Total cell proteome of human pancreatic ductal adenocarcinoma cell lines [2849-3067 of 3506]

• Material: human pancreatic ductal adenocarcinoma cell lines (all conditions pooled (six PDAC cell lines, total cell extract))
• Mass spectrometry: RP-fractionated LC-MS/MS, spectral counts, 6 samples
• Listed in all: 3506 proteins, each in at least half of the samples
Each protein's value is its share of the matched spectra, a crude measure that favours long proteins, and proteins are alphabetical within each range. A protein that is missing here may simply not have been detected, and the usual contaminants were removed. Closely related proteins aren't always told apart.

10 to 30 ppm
• ABCC1
• ABCF1
• ABCF3
• ADAD2
• ADAM17
• ADAP1
• ADGRF1
• AFAP1
• AGPAT1
• ALG9
• ANKHD1
• ANO6
• AP5S1
• ARHGEF18
• ARHGEF5
• ARL6IP1
• ATP2B1
• BCL2L1
• C11orf98
• C2orf49
• CA13
• CASP6
• CCDC134
• CCNDBP1
• CDC26
• CDK1
• CDK2
• CDK5
• CDK6
• CFH
• CHAMP1
• CHMP2B
• CLASP2
• CLMN
• COA7
• COX7A2L
• CTBS
• CTSS
• CUX1
• DDR1
• DDX46
• DGKA
• DHODH
• DLG3
• DRAP1
• DSP
• EHD2
• EIF3D
• EP300
• EPHX2
• ERAP2
• EXOC4
• EXOSC8
• FAM169A
• FCHO2
• FHL3
• FKBP15
• FKBP8
• FMN1
• FN3KRP
• FNBP1
• FOSL2
• FOXF1
• FUT8
• FXR1
• GCA
• GGACT
• GMDS
• GOLPH3
• GRWD1
• GSK3A
• GSKIP
• HIGD2A
• HOOK3
• HSD17B8
• IK
• INTS3
• IRS2
• ISY1
• ITSN1
• KIAA1191
• KLF16
• KMT2A
• KSR1
• LARP4
• LARP7
• LDAF1
• LDAH
• LPGAT1
• LSS
• LXN
• MALT1
• MFF
• MGME1
• MIF4GD
• MKKS
• MMP24OS
• MOV10
• MPDU1
• MPZL2
• MRPL19
• MRPL22
• MRPS24
• MSI2
• MT-ATP8
• MTRES1
• NCAPD2
• NCAPG
• NCOA5
• NDUFS1
• NEB
• NEDD4
• NFKBIE
• NOC4L
• NOL4L
• NOL6
• NXN
• OCC1
• PAGR1
• PALLD
• PALS2
• PAXBP1
• PCDH7
• PCF11
• PDE4DIP
• PDRG1
• PHC2
• PLEKHA1
• PLPP2
• PLTP
• POLR1C
• POLR1D
• POM121C
• PPIG
• PPP1R3A
• PPP2R5A
• PPP4R3A
• PPP6R1
• PPP6R3
• PQBP1
• PRXL2B
• PSMG4
• PTK7
• RAB11FIP1
• RAB34
• RAB43
• RAB8B
• RAB9A
• RABAC1
• RABGAP1L
• RAI1
• RAP1GDS1
• RBM14
• RDH14
• REPS2
• RFK
• RLIG1
• RNF113A
• RPP25
• RPS29
• RRAGC
• RRM2B
• RRP1B
• RTKN
• SCO1
• SDE2
• SDHAF3
• SDHAF4
• SEC23A
• SEC24B
• SELENOF
• SH3GLB1
• SLBP
• SMARCD2
• SMPDL3B
• SNUPN
• SORBS1
• SORBS2
• SRR
• SS18
• STK25
• STX16
• SYVN1
• TAB1
• TAB2
• TBC1D10B
• TBCK
• TCN1
• TLN2
• TM7SF2
• TM9SF2
• TM9SF3
• TM9SF4
• TMBIM6
• TMC4
• TMED5
• TMX3
• TP53RK
• TRIP12
• TRIP13
• TRIP4
• TRNT1
• TSEN34
• UBQLN4
• UNC119B
• UNC80
• UQCR10
• UTP18
• WASHC5
• WDR74
• XIAP
• XPNPEP3
• XRCC4
• ZC3H18
• ZFYVE27
• ZMYND8
• ZNF787
• ZNG1F
• ZNRD2